**Uncharacterized protein (LOC100778962) in Glycine max [A0A0R0FC11]**

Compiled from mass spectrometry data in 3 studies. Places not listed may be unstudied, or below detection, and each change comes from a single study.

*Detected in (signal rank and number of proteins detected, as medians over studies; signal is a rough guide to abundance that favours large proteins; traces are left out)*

• root; #3200 of 5500 (1 study)
• alternative protein food; #2900 of 4300 (1 study)
• leaf; #4200 of 7200 (1 study)